**Mus musculus Igkv4-86 (Ig kappa chain V-VI region J539)**

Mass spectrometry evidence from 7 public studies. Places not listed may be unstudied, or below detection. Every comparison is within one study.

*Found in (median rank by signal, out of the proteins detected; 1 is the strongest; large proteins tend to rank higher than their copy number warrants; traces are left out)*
- peritoneal fluid — no. 56 of 160 (1 study)
- cerebrospinal fluid — no. 800 of 1500 (2 studies, 720 to 870)
- splenic red pulp macrophages — no. 2300 of 6400 (1 study)
- heart — no. 3200 of 5900 (1 study)
- liver — no. 5000 of 7300 (1 study)

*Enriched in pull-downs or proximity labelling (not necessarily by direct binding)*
- chromatin immunoprecipitates from formaldehyde-crosslinked lung of C57BL/6N mice; BMAL1 pull-down vs IgG control, ZT4: 3-fold (n=3)